## Phosphosite changes in the human ML-1 cell line after brief serum stimulation (rows 1–294 of 5881)

ML-1 here is the adherent human follicular thyroid carcinoma line, grown in DMEM; it is not the myeloid leukaemia line of the same name. Cells were serum-starved for four hours, then given 10% fetal bovine serum for 10 minutes or left unstimulated, and lysed directly in boiling SDS. Phosphopeptides were enriched on Ti-IMAC beads and measured label-free by data-independent acquisition.

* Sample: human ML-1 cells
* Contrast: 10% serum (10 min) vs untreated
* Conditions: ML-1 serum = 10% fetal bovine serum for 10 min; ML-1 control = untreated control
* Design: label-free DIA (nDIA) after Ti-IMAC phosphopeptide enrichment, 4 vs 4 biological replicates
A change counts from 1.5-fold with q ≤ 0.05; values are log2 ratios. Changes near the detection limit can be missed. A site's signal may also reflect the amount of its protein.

Of 28022 phosphorylation sites compared, 3268 were higher and 2613 lower in “ML-1 serum” than in “ML-1 control”.

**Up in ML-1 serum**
Extended synaptotagmin-2 (ESYT2 S738) [A0FGR8]: +10.6, 4/4 agree; E3 ubiquitin-protein ligase HUWE1 (HUWE1 S2888) [Q7Z6Z7]: +9.9, 4/4 agree; Myocardin-related transcription factor B (MRTFB S209) [Q9ULH7]: +9.6, 4/4 agree; Protein PRRC2B (PRRC2B Y1491) [Q5JSZ5]: +9.4, 4/4 agree; Protein prune homolog 2 (PRUNE2 S586) [Q8WUY3]: +9.3, 4/4 agree; [F-actin]-monooxygenase MICAL1 (MICAL1 S818) [Q8TDZ2]: +9.3, 4/4 agree; Band 4.1-like protein 5 (EPB41L5 S418) [Q9HCM4]: +9.2, 4/4 agree; NHS-like protein 2 (NHSL2 S883) [Q5HYW2]: +9.1, 4/4 agree; Optineurin (OPTN S526) [Q96CV9]: +8.9, 4/4 agree; Tubulin--tyrosine ligase-like protein 12 (TTLL12 S16) [Q14166]: +8.8, 4/4 agree; Nuclear pore complex protein Nup153 (NUP153 S522) [P49790]: +8.8, 4/4 agree; Zinc finger protein 251 (ZNF251 T582) [Q9BRH9]: +8.7, 4/4 agree; Ribosomal protein S6 kinase alpha-3 (RPS6KA3 T577) [P51812]: +8.7, 4/4 agree; Regulator of G-protein signaling 3 (RGS3 S806) [P49796]: +8.6, 4/4 agree; Protein TANC1 (TANC1 S1632) [Q9C0D5]: +8.4, 4/4 agree; MICAL-like protein 2 (MICALL2 S726) [Q8IY33]: +8.3, 4/4 agree.
Condensin complex subunit 1 (NCAPD2 S1330) [Q15021]: +8.3, 4/4 agree; Mitogen-activated protein kinase 1 (MAPK1 T190) [P28482]: +8.2, 4/4 agree; Protein MTSS 2 (MTSS2 S322) [Q765P7]: +8.2, 4/4 agree; Mitogen-activated protein kinase kinase kinase 3 (MAP3K3 T317) [Q99759]: +8.1, 4/4 agree; Microtubule-associated protein 9 (MAP9 S392) [Q49MG5]: +8.1, 4/4 agree; Ribosomal protein S6 kinase delta-1 (RPS6KC1 S583) [Q96S38]: +8.1, 4/4 agree; Tyrosine-protein kinase transmembrane receptor ROR2 (ROR2 S449) [Q01974]: +8.1, 4/4 agree; Myotubularin-related protein 5 (SBF1 S1749) [O95248]: +8.1, 4/4 agree; Copine-3 (CPNE3 S242) [O75131]: +7.9, 4/4 agree; Ubiquitin carboxyl-terminal hydrolase 14 (USP14 S148) [P54578]: +7.9, 4/4 agree; Serine/threonine-protein kinase TAO2 (TAOK2 S777) [Q9UL54]: +7.9, 4/4 agree; Protein scribble homolog (SCRIB S1300) [Q14160]: +7.8, 4/4 agree; Utrophin (UTRN S1866) [P46939]: +7.8, 4/4 agree; Actin-binding protein WASF3 (WASF3 Y225) [Q9UPY6]: +7.7, 4/4 agree; Transcription factor Gibbin (AHDC1 T41) [Q5TGY3]: +7.7, 4/4 agree; Sickle tail protein homolog (KIAA1217 S353) [Q5T5P2]: +7.7, 4/4 agree.
Folliculin-interacting protein 1 (FNIP1 S170) [Q8TF40]: +7.6, 4/4 agree; Transmembrane protein 263 (TMEM263 S77) [Q8WUH6]: +7.6, 4/4 agree; Ribosomal protein S6 kinase alpha-1 (RPS6KA1 S720) [Q15418]: +7.5, 4/4 agree; Histone-lysine N-methyltransferase 2A (KMT2A S938) [Q03164]: +7.5, 4/4 agree; Microtubule-associated protein 2 (MAP2 T1590) [P11137]: +7.5, 4/4 agree; LIM and calponin homology domains-containing protein 1 (LIMCH1 S471) [Q9UPQ0]: +7.5, 4/4 agree; Radixin (RDX S533) [P35241]: +7.5, 4/4 agree; Transcription factor Gibbin (AHDC1 T34) [Q5TGY3]: +7.4, 4/4 agree; Nucleoprotein TPR (TPR S1660) [P12270]: +7.4, 4/4 agree; Telomere-associated protein RIF1 (RIF1 S1046) [Q5UIP0]: +7.4, 4/4 agree; Serine/threonine-protein kinase D1 (PRKD1 S219) [Q15139]: +7.3, 4/4 agree; Tensin-3 (TNS3 T844) [Q68CZ2]: +7.2, 4/4 agree; Cytoplasmic FMR1-interacting protein 1 (CYFIP1 S582) [Q7L576]: +7.2, 4/4 agree; BCL2/adenovirus E1B 19 kDa protein-interacting protein 3 (BNIP3 S59) [Q12983]: +7.2, 4/4 agree; Melanoma-associated antigen B6 (MAGEB6 S56) [Q8N7X4]: +7.2, 4/4 agree; Zinc finger protein 213 (ZNF213 S165) [O14771]: +7.2, 4/4 agree.
PHD finger protein 23 (PHF23 S124) [Q9BUL5]: +7.1, 4/4 agree; Runt-related transcription factor 3 (RUNX3 T231) [Q13761]: +7.1, 4/4 agree; COP9 signalosome complex subunit 7b (COPS7B S225) [Q9H9Q2]: +7.1, 4/4 agree; Methyl-CpG-binding domain protein 5 (MBD5 S300) [Q9P267]: +7.1, 4/4 agree; Rho GTPase-activating protein 39 (ARHGAP39 S500) [Q9C0H5]: +7.1, 4/4 agree; Inactive rhomboid protein 1 (RHBDF1 S49) [Q96CC6]: +7.1, 4/4 agree; SLIT-ROBO Rho GTPase-activating protein 3 (SRGAP3 S1029) [O43295]: +7.1, 4/4 agree; Moesin (MSN S527) [P26038]: +7.0, 4/4 agree; B-cell CLL/lymphoma 9 protein (BCL9 S291) [O00512]: +7.0, 4/4 agree; Unconventional myosin-Ic (MYO1C S347) [O00159]: +6.9, 4/4 agree; SH3 domain-binding protein 4 (SH3BP4 S42) [Q9P0V3]: +6.9, 4/4 agree; Protein Shroom2 (SHROOM2 S312) [Q13796]: +6.9, 4/4 agree; Neuron navigator 2 (NAV2 S1572) [Q8IVL1]: +6.8, 4/4 agree; MICAL-like protein 1 (MICALL1 S309) [Q8N3F8]: +6.8, 4/4 agree; Protein capicua homolog (CIC T2058) [Q96RK0]: +6.8, 4/4 agree; ADP-ribosylation factor-binding protein GGA2 (GGA2 S400) [Q9UJY4]: +6.8, 4/4 agree.
Pleckstrin homology domain-containing family G member 2 (PLEKHG2 S1317) [Q9H7P9]: +6.8, 4/4 agree; Nipped-B-like protein (NIPBL S305) [Q6KC79]: +6.8, 4/4 agree; Serine/threonine-protein kinase N2 (PKN2 T533) [Q16513]: +6.7, 4/4 agree; Supervillin (SVIL S263) [O95425]: +6.7, 4/4 agree; Cell adhesion molecule CEACAM1 (CEACAM1 S472) [P13688]: +6.7, 4/4 agree; Extended synaptotagmin-1 (ESYT1 S963) [Q9BSJ8]: +6.7, 4/4 agree; Protein EFR3 homolog B (EFR3B S214) [Q9Y2G0]: +6.7, 4/4 agree; Pantothenate kinase 2, mitochondrial (PANK2 S143) [Q9BZ23]: +6.7, 4/4 agree; Arf-GAP domain and FG repeat-containing protein 1 (AGFG1 S362) [P52594]: +6.7, 4/4 agree; Volume-regulated anion channel subunit LRRC8D (LRRC8D T251) [Q7L1W4]: +6.7, 4/4 agree; Serine/threonine-protein kinase D1 (PRKD1 S548) [Q15139]: +6.7, 4/4 agree; Protein Shroom3 (SHROOM3 S402) [Q8TF72]: +6.7, 4/4 agree; Arfaptin-1 (ARFIP1 S76) [P53367]: +6.7, 4/4 agree; Nuclear pore complex protein Nup214 (NUP214 S610) [P35658]: +6.7, 4/4 agree; NHS-like protein 2 (NHSL2 T950) [Q5HYW2]: +6.6, 4/4 agree; Transcription initiation factor TFIID subunit 3 (TAF3 S667) [Q5VWG9]: +6.6, 4/4 agree.
Reduced folate transporter (SLC19A1 S5) [P41440]: +6.6, 4/4 agree; Serine/threonine-protein kinase MRCK beta (CDC42BPB S1693) [Q9Y5S2]: +6.6, 4/4 agree; Protein phosphatase inhibitor 2 (PPP1R2 S20) [P41236]: +6.6, 4/4 agree; La-related protein 4B (LARP4B S524) [Q92615]: +6.6, 4/4 agree; Signal transducer and activator of transcription 3 (STAT3 S701) [P40763]: +6.6, 4/4 agree; Zinc finger CCCH domain-containing protein 11A (ZC3H11A S759) [O75152]: +6.5, 4/4 agree; PEST proteolytic signal-containing nuclear protein (PCNP S142) [Q8WW12]: +6.5, 4/4 agree; Ubiquitin-associated protein 2-like (UBAP2L T844) [Q14157]: +6.5, 4/4 agree; SLIT-ROBO Rho GTPase-activating protein 2 (SRGAP2 S854) [O75044]: +6.5, 4/4 agree; Zinc finger FYVE domain-containing protein 16 (ZFYVE16 S654) [Q7Z3T8]: +6.5, 4/4 agree; UV-stimulated scaffold protein A (UVSSA S480) [Q2YD98]: +6.5, 4/4 agree; Fibroblast growth factor receptor substrate 2 (FRS2 S155) [Q8WU20]: +6.5, 4/4 agree; Transducin-like enhancer protein 3 (TLE3 T285) [Q04726]: +6.5, 4/4 agree; Utrophin (UTRN S2223) [P46939]: +6.5, 4/4 agree; Mitochondrial-processing peptidase subunit beta (PMPCB T45) [O75439]: +6.4, 4/4 agree; LIM domain only protein 7 (LMO7 S1563) [Q8WWI1]: +6.4, 4/4 agree.
Bcl-2-associated transcription factor 1 (BCLAF1 S287) [Q9NYF8]: +6.3, 4/4 agree; Coronin-1B (CORO1B S413) [Q9BR76]: +6.3, 4/4 agree; M-phase phosphoprotein 8 (MPHOSPH8 T385) [Q99549]: +6.3, 4/4 agree; Coiled-coil domain-containing protein 92 (CCDC92 S209) [Q53HC0]: +6.3, 4/4 agree; Gap junction alpha-1 protein (GJA1 S325) [P17302]: +6.3, 4/4 agree; Regulation of nuclear pre-mRNA domain-containing protein 2 (RPRD2 S581) [Q5VT52]: +6.3, 4/4 agree; Ataxin-1-like (ATXN1L S31) [P0C7T5]: +6.3, 4/4 agree; Histone deacetylase 5 (HDAC5 S661) [Q9UQL6]: +6.3, 4/4 agree; Ankycorbin (RAI14 S290) [Q9P0K7]: +6.3, 4/4 agree; Lamin-B2 (LMNB2 S419) [Q03252]: +6.3, 4/4 agree; Inactive tyrosine-protein kinase PEAK1 (PEAK1 S540) [Q9H792]: +6.2, 4/4 agree; Unconventional myosin-Ie (MYO1E S1005) [Q12965]: +6.2, 4/4 agree; Solute carrier family 23 member 2 (SLC23A2 S78) [Q9UGH3]: +6.2, 4/4 agree; Macoilin (MACO1 S634) [Q8N5G2]: +6.2, 4/4 agree; RNA-binding protein 14 (RBM14 T231) [Q96PK6]: +6.2, 4/4 agree; mRNA-decapping enzyme 1A (DCP1A S522) [Q9NPI6]: +6.2, 4/4 agree.
Protein phosphatase Slingshot homolog 2 (SSH2 S459) [Q76I76]: +6.2, 4/4 agree; Tight junction protein 1 (TJP1 Y898) [Q07157]: +6.2, 4/4 agree; Neural cell adhesion molecule L1 (L1CAM S1191) [P32004]: +6.2, 4/4 agree; Myb-binding protein 1A (MYBBP1A S18) [Q9BQG0]: +6.1, 4/4 agree; Pleckstrin homology-like domain family B member 1 (PHLDB1 S157) [Q86UU1]: +6.1, 4/4 agree; Tyrosine-protein phosphatase non-receptor type 12 (PTPN12 T578) [Q05209]: +6.1, 4/4 agree; Sphingomyelin phosphodiesterase 4 (SMPD4 S281) [Q9NXE4]: +6.1, 4/4 agree; Zinc finger CCCH domain-containing protein 13 (ZC3H13 S25) [Q5T200]: +6.1, 4/4 agree; Protein Shroom3 (SHROOM3 S755) [Q8TF72]: +6.1, 4/4 agree; F-box only protein 4 (FBXO4 S48) [Q9UKT5]: +6.1, 4/4 agree; E3 ubiquitin-protein ligase NEDD4-like (NEDD4L T367) [Q96PU5]: +6.1, 4/4 agree; Multivesicular body subunit 12A (MVB12A Y204) [Q96EY5]: +6.0, 4/4 agree; Heterogeneous nuclear ribonucleoproteins C1/C2 (HNRNPC S138) [P07910]: +6.0, 4/4 agree; Eukaryotic translation initiation factor 4E transporter (EIF4ENIF1 S946) [Q9NRA8]: +6.0, 4/4 agree; Inhibitor of Bruton tyrosine kinase (IBTK S990) [Q9P2D0]: +6.0, 4/4 agree; Nuclear factor 1 A-type (NFIA S268) [Q12857]: +6.0, 4/4 agree.
Mitogen-activated protein kinase kinase kinase 3 (MAP3K3 S175) [Q99759]: +6.0, 4/4 agree; Scinderin (SCIN S395) [Q9Y6U3]: +6.0, 4/4 agree; Cordon-bleu protein-like 1 (COBLL1 S1117) [Q53SF7]: +6.0, 4/4 agree; Unconventional myosin-IXa (MYO9A S1240) [B2RTY4]: +6.0, 4/4 agree; PH and SEC7 domain-containing protein 3 (PSD3 S375) [Q9NYI0]: +6.0, 4/4 agree; Centrosomal protein of 41 kDa (CEP41 S121) [Q9BYV8]: +6.0, 4/4 agree; 1-phosphatidylinositol 4,5-bisphosphate phosphodiesterase epsilon-1 (PLCE1 S1151) [Q9P212]: +5.9, 4/4 agree; Protein transport protein Sec16A (SEC16A S587) [O15027]: +5.9, 4/4 agree; Transcriptional regulator ATRX (ATRX T1529) [P46100]: +5.9, 4/4 agree; Neogenin (NEO1 S1283) [Q92859]: +5.9, 4/4 agree; DNA polymerase lambda (POLL T173) [Q9UGP5]: +5.9, 4/4 agree; CREB-regulated transcription coactivator 3 (CRTC3 S410) [Q6UUV7]: +5.9, 4/4 agree; Histone-lysine N-methyltransferase PRDM16 (PRDM16 T464) [Q9HAZ2]: +5.9, 4/4 agree; Vacuolar protein sorting-associated protein 28 homolog (VPS28 T8) [Q9UK41]: +5.9, 4/4 agree; Centromere protein C (CENPC S177) [Q03188]: +5.9, 4/4 agree; RNA-binding motif, single-stranded-interacting protein 2 (RBMS2 S7) [Q15434]: +5.9, 4/4 agree.
Rho guanine nucleotide exchange factor 12 (ARHGEF12 S190) [Q9NZN5]: +5.9, 4/4 agree; Zinc finger protein 263 (ZNF263 S153) [O14978]: +5.9, 4/4 agree; Scavenger receptor class F member 2 (SCARF2 S543) [Q96GP6]: +5.9, 4/4 agree.

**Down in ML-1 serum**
Drebrin (DBN1 S341) [Q16643]: -10.5, 4/4 agree; Centrosomal protein of 131 kDa (CEP131 S89) [Q9UPN4]: -10.1, 4/4 agree; Rapamycin-insensitive companion of mTOR (RICTOR T1295) [Q6R327]: -9.8, 4/4 agree; Serine/arginine repetitive matrix protein 2 (SRRM2 S358) [Q9UQ35]: -9.2, 4/4 agree; Reticulon-4 (RTN4 S152) [Q9NQC3]: -9.1, 4/4 agree; CapZ-interacting protein (RCSD1 S116) [Q6JBY9]: -9.0, 4/4 agree; Target of Myb1 membrane trafficking protein (TOM1 S464) [O60784]: -8.8, 4/4 agree; Tensin-3 (TNS3 S850) [Q68CZ2]: -8.7, 4/4 agree; Protein FAM13A (FAM13A S858) [O94988]: -8.7, 4/4 agree; Eukaryotic translation initiation factor 3 subunit G (EIF3G T41) [O75821]: -8.6, 4/4 agree; BRD4-interacting chromatin-remodeling complex-associated protein (BICRA S919) [Q9NZM4]: -8.6, 4/4 agree.
Fatty acid synthase (FASN S974) [P49327]: -8.5, 4/4 agree; Neuroblast differentiation-associated protein AHNAK (AHNAK S212) [Q09666]: -8.3, 4/4 agree; Homeobox and leucine zipper protein Homez (HOMEZ S317) [Q8IX15]: -8.2, 4/4 agree; Mothers against decapentaplegic homolog 6 (SMAD6 S280) [O43541]: -8.1, 4/4 agree; Dual specificity mitogen-activated protein kinase kinase 2 (MAP2K2 S23) [P36507]: -8.0, 4/4 agree; Dynamin-binding protein (DNMBP T617) [Q6XZF7]: -8.0, 4/4 agree; Pleckstrin homology domain-containing family O member 2 (PLEKHO2 S390) [Q8TD55]: -8.0, 4/4 agree; Son of sevenless homolog 1 (SOS1 S1265) [Q07889]: -7.9, 4/4 agree; Ataxin-2-like protein (ATXN2L T31) [Q8WWM7]: -7.8, 4/4 agree; Nucleoporin NUP188 (NUP188 T1712) [Q5SRE5]: -7.8, 4/4 agree; Microtubule-associated protein 1A (MAP1A S2056) [P78559]: -7.8, 4/4 agree.
Semaphorin-6D (SEMA6D T773) [Q8NFY4]: -7.8, 4/4 agree; Epidermal growth factor receptor substrate 15-like 1 (EPS15L1 T366) [Q9UBC2]: -7.6, 4/4 agree; Microtubule-associated serine/threonine-protein kinase 2 (MAST2 S191) [Q6P0Q8]: -7.6, 4/4 agree; Insulin receptor substrate 1 (IRS1 S323) [P35568]: -7.6, 4/4 agree; Jouberin (AHI1 S1123) [Q8N157]: -7.6, 4/4 agree; Ataxin-2-like protein (ATXN2L T44) [Q8WWM7]: -7.6, 4/4 agree; Sorting nexin-29 (SNX29 S445) [Q8TEQ0]: -7.6, 4/4 agree; Erbin (ERBIN S1179) [Q96RT1]: -7.5, 4/4 agree; Condensin complex subunit 1 (NCAPD2 S1333) [Q15021]: -7.5, 4/4 agree; Cyclin-L1 (CCNL1 S342) [Q9UK58]: -7.5, 4/4 agree; Ubiquitin conjugation factor E4 B (UBE4B S84) [O95155]: -7.4, 4/4 agree.
Bcl-2-associated transcription factor 1 (BCLAF1 S225) [Q9NYF8]: -7.4, 4/4 agree; Transmembrane protein 39B (TMEM39B S47) [Q9GZU3]: -7.4, 4/4 agree; Melanoma-associated antigen B6 (MAGEB6 T112) [Q8N7X4]: -7.4, 4/4 agree; Ras-associated and pleckstrin homology domains-containing protein 1 (RAPH1 S597) [Q70E73]: -7.2, 4/4 agree; Coatomer subunit beta' (COPB2 T861) [P35606]: -7.2, 4/4 agree; Zinc finger CCCH domain-containing protein 7B (ZC3H7B S217) [Q9UGR2]: -7.2, 4/4 agree; NGFI-A-binding protein 2 (NAB2 T8) [Q15742]: -7.2, 4/4 agree; Treacle protein (TCOF1 T1106) [Q13428]: -7.1, 4/4 agree; Leucine-rich repeat flightless-interacting protein 2 (LRRFIP2 S324) [Q9Y608]: -7.1, 4/4 agree; E3 ubiquitin-protein ligase Praja-1 (PJA1 S202) [Q8NG27]: -7.1, 4/4 agree; Structural maintenance of chromosomes protein 3 (SMC3 S1081) [Q9UQE7]: -7.1, 4/4 agree.
Synaptopodin (SYNPO S893) [Q8N3V7]: -7.1, 4/4 agree; Transmembrane protein 209 (TMEM209 S133) [Q96SK2]: -7.1, 4/4 agree; Transcriptional repressor p66-beta (GATAD2B S334) [Q8WXI9]: -7.0, 4/4 agree; Pygopus homolog 2 (PYGO2 S279) [Q9BRQ0]: -7.0, 4/4 agree; MAP7 domain-containing protein 3 (MAP7D3 S530) [Q8IWC1]: -7.0, 4/4 agree; Centrosome-associated protein ALMS1 (ALMS1 T1704) [Q8TCU4]: -7.0, 4/4 agree; Semaphorin-6D (SEMA6D T777) [Q8NFY4]: -7.0, 4/4 agree; Hypermethylated in cancer 1 protein (HIC1 S313) [Q14526]: -6.9, 4/4 agree; Rho guanine nucleotide exchange factor TIAM1 (TIAM1 S726) [Q13009]: -6.8, 4/4 agree; Integrator complex subunit 5 (INTS5 S279) [Q6P9B9]: -6.8, 4/4 agree; Abl interactor 2 (ABI2 T178) [Q9NYB9]: -6.8, 4/4 agree.
RelA-associated inhibitor (PPP1R13L S102) [Q8WUF5]: -6.8, 4/4 agree; Leucine zipper protein 1 (LUZP1 S805) [Q86V48]: -6.8, 4/4 agree; Microtubule-associated protein tau (MAPT S438) [P10636]: -6.8, 4/4 agree; Protein scribble homolog (SCRIB S1348) [Q14160]: -6.8, 4/4 agree; RWD domain-containing protein 2B (RWDD2B S173) [P57060]: -6.8, 4/4 agree; Centrosomal protein of 41 kDa (CEP41 S119) [Q9BYV8]: -6.7, 4/4 agree; Armadillo repeat-containing X-linked protein 2 (ARMCX2 T62) [Q7L311]: -6.7, 4/4 agree; Beta-2-syntrophin (SNTB2 S208) [Q13425]: -6.7, 4/4 agree; Histone deacetylase 4 (HDAC4 S350) [P56524]: -6.6, 4/4 agree; Pleckstrin homology domain-containing family A member 5 (PLEKHA5 T868) [Q9HAU0]: -6.6, 4/4 agree; C-Jun-amino-terminal kinase-interacting protein 4 (SPAG9 S1238) [O60271]: -6.6, 4/4 agree.
E3 SUMO-protein ligase PIAS2 (PIAS2 S499) [O75928]: -6.6, 4/4 agree; Microtubule-associated protein 2 (MAP2 S1591) [P11137]: -6.6, 4/4 agree; CREB-regulated transcription coactivator 2 (CRTC2 S460) [Q53ET0]: -6.5, 4/4 agree; Ectonucleotide pyrophosphatase/phosphodiesterase family member 1 (ENPP1 T256) [P22413]: -6.5, 4/4 agree; HMG domain-containing protein 4 (HMGXB4 S101) [Q9UGU5]: -6.5, 4/4 agree; Heat shock factor protein 1 (HSF1 S314) [Q00613]: -6.4, 4/4 agree; La-related protein 6 (LARP6 Y419) [Q9BRS8]: -6.4, 4/4 agree; Basigin (BSG S368) [P35613]: -6.4, 4/4 agree; Rho GTPase-activating protein 21 (ARHGAP21 S443) [Q5T5U3]: -6.4, 4/4 agree; Eukaryotic translation initiation factor 4 gamma 1 (EIF4G1 T1054) [Q04637]: -6.4, 4/4 agree; Rho guanine nucleotide exchange factor 40 (ARHGEF40 S1426) [Q8TER5]: -6.4, 4/4 agree.
Excitatory amino acid transporter 3 (SLC1A1 S517) [P43005]: -6.3, 4/4 agree; Oxysterol-binding protein-related protein 10 (OSBPL10 S54) [Q9BXB5]: -6.3, 4/4 agree; RanBP-type and C3HC4-type zinc finger-containing protein 1 (RBCK1 S272) [Q9BYM8]: -6.3, 4/4 agree; Pogo transposable element with ZNF domain (POGZ T707) [Q7Z3K3]: -6.3, 4/4 agree; Nipped-B-like protein (NIPBL S306) [Q6KC79]: -6.3, 4/4 agree; Heat shock protein HSP 90-beta (HSP90AB1 S462) [P08238]: -6.3, 4/4 agree; C2 domain-containing protein 5 (C2CD5 S817) [Q86YS7]: -6.3, 4/4 agree; Spindle and centriole-associated protein 1 (SPICE1 S640) [Q8N0Z3]: -6.3, 4/4 agree; Stalled ribosome sensor GCN1 (GCN1 S717) [Q92616]: -6.3, 4/4 agree; UPF0606 protein KIAA1549 (KIAA1549 S1914) [Q9HCM3]: -6.3, 4/4 agree; Rho guanine nucleotide exchange factor 11 (ARHGEF11 S545) [O15085]: -6.3, 4/4 agree.
Translocation protein SEC62 (SEC62 S335) [Q99442]: -6.2, 4/4 agree; Histone lysine demethylase PHF8 (PHF8 S969) [Q9UPP1]: -6.2, 4/4 agree; Protein dispatched homolog 2 (DISP2 S1235) [A7MBM2]: -6.2, 4/4 agree; Non-POU domain-containing octamer-binding protein (NONO T410) [Q15233]: -6.2, 4/4 agree; Alpha-taxilin (TXLNA S148) [P40222]: -6.2, 4/4 agree; SH2B adapter protein 2 (SH2B2 S332) [O14492]: -6.2, 4/4 agree; Ral guanine nucleotide dissociation stimulator-like 3 (RGL3 S569) [Q3MIN7]: -6.2, 4/4 agree; Rho GTPase-activating protein 39 (ARHGAP39 S246) [Q9C0H5]: -6.2, 4/4 agree; Ras GTPase-activating protein nGAP (RASAL2 T941) [Q9UJF2]: -6.2, 4/4 agree; Guanine nucleotide exchange factor subunit RIC1 (RIC1 T992) [Q4ADV7]: -6.2, 4/4 agree; Serine/threonine-protein kinase PAK 4 (PAK4 S258) [O96013]: -6.2, 4/4 agree.
AP2-associated protein kinase 1 (AAK1 S652) [Q2M2I8]: -6.2, 4/4 agree; ATP-binding cassette sub-family C member 4 (ABCC4 S664) [O15439]: -6.1, 4/4 agree; ATP-binding cassette sub-family C member 2 (ABCC2 S283) [Q92887]: -6.1, 4/4 agree; Mitogen-activated protein kinase kinase kinase 5 (MAP3K5 S986) [Q99683]: -6.1, 4/4 agree; Inactive tyrosine-protein kinase PEAK1 (PEAK1 S648) [Q9H792]: -6.1, 4/4 agree; Activated RNA polymerase II transcriptional coactivator p15 (SUB1 S58) [P53999]: -6.1, 4/4 agree; RNA-binding motif, single-stranded-interacting protein 3 (RBMS3 S39) [Q6XE24]: -6.1, 4/4 agree; Disabled homolog 2 (DAB2 S394) [P98082]: -6.1, 4/4 agree; Nucleoprotein TPR (TPR T641) [P12270]: -6.1, 4/4 agree; Syntaxin-binding protein 4 (STXBP4 S460) [Q6ZWJ1]: -6.1, 4/4 agree; Ubiquitin-like modifier-activating enzyme 1 (UBA1 S21) [P22314]: -6.1, 4/4 agree.
1-phosphatidylinositol 3-phosphate 5-kinase (PIKFYVE S318) [Q9Y2I7]: -6.1, 4/4 agree; MAPK regulated corepressor interacting protein 2 (MCRIP2 S80) [Q9BUT9]: -6.0, 4/4 agree; PH domain leucine-rich repeat-containing protein phosphatase 1 (PHLPP1 S412) [O60346]: -6.0, 4/4 agree; Liprin-beta-1 (PPFIBP1 S579) [Q86W92]: -6.0, 4/4 agree; G-protein-signaling modulator 1 (GPSM1 S493) [Q86YR5]: -6.0, 4/4 agree; MICAL-like protein 1 (MICALL1 T547) [Q8N3F8]: -6.0, 4/4 agree; Nuclear factor 1 A-type (NFIA S360) [Q12857]: -6.0, 4/4 agree; Transmembrane protein 230 (TMEM230 S15) [Q96A57]: -6.0, 4/4 agree; Sex comb on midleg-like protein 2 (SCML2 S267) [Q9UQR0]: -6.0, 4/4 agree; Signal recognition particle subunit SRP72 (SRP72 S630) [O76094]: -6.0, 4/4 agree; Protein PRRC2B (PRRC2B S1489) [Q5JSZ5]: -6.0, 4/4 agree.
SAP domain-containing ribonucleoprotein (SARNP S163) [P82979]: -5.9, 4/4 agree; Ubiquitin carboxyl-terminal hydrolase 32 (USP32 S1361) [Q8NFA0]: -5.9, 4/4 agree; OTU domain-containing protein 4 (OTUD4 S546) [Q01804]: -5.9, 4/4 agree; CREB-regulated transcription coactivator 3 (CRTC3 S413) [Q6UUV7]: -5.9, 4/4 agree; Copper-transporting ATPase 2 (ATP7B S1401) [P35670]: -5.9, 4/4 agree; Cell division cycle protein 27 homolog (CDC27 T430) [P30260]: -5.9, 4/4 agree; Protein Shroom2 (SHROOM2 Y210) [Q13796]: -5.9, 4/4 agree; TRAF2 and NCK-interacting protein kinase (TNIK T1028) [Q9UKE5]: -5.9, 4/4 agree; Inhibitor of Bruton tyrosine kinase (IBTK S992) [Q9P2D0]: -5.9, 4/4 agree; Stonin-2 (STON2 S296) [Q8WXE9]: -5.9, 4/4 agree; Neuron navigator 2 (NAV2 S481) [Q8IVL1]: -5.8, 4/4 agree.
Transcription factor E3 (TFE3 T217) [P19532]: -5.8, 4/4 agree; Protein kinase C delta type (PRKCD S302) [Q05655]: -5.8, 4/4 agree; Casein kinase I isoform delta (CSNK1D S356) [P48730]: -5.8, 4/4 agree; UV-stimulated scaffold protein A (UVSSA S475) [Q2YD98]: -5.8, 4/4 agree; Vimentin (VIM S22) [P08670]: -5.8, 4/4 agree; La-related protein 1 (LARP1 S861) [Q6PKG0]: -5.8, 4/4 agree; Echinoderm microtubule-associated protein-like 3 (EML3 S893) [Q32P44]: -5.8, 4/4 agree; Rotatin (RTTN S310) [Q86VV8]: -5.7, 4/4 agree; TP53-binding protein 1 (TP53BP1 S105) [Q12888]: -5.7, 4/4 agree; RING finger protein 11 (RNF11 Y49) [Q9Y3C5]: -5.7, 4/4 agree; Leucine-rich repeat and fibronectin type III domain-containing protein 1 (LRFN1 S674) [Q9P244]: -5.7, 4/4 agree.
Protein Shroom2 (SHROOM2 S152) [Q13796]: -5.7, 4/4 agree; Neural cell adhesion molecule L1 (L1CAM S1190) [P32004]: -5.7, 4/4 agree; Prelamin-A/C (LMNA S212) [P02545]: -5.6, 4/4 agree; GTPase-activating protein and VPS9 domain-containing protein 1 (GAPVD1 S746) [Q14C86]: -5.6, 4/4 agree.

Sites that rise include RPS6KA3 T577, the ERK-phosphorylated activation-loop site of RSK2, along with a MAPK1 site and MAPK14 Y182 in the p38 activation loop. This points to activation of MAP kinase cascades within minutes of serum. The largest folds come from sites detected in essentially one condition, so their size is not a measured ratio.